pheT Phenylalanine--tRNA ligase beta subunit in Bacteroides thetaiotaomicron

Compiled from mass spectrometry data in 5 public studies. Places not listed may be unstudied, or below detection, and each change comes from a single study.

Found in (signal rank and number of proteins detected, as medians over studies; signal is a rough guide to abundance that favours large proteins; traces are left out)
* cultured cells  #330 of 1900 (4 studies, 260 to 370)
* cultured cells (Bacteroides thetaiotaomicron with Agathobacter rectalis)  #390 of 2000 (1 study)

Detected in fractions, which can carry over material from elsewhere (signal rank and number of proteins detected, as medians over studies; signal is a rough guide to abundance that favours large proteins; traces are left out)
* cultured cells, membranes  #380 of 3200 (1 study)

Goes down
* whole cells of Bacteroides thetaiotaomicron VPI-5482; rokA deletion in ppGpp0 background vs ppGpp0 alone: 1.7x (n=6)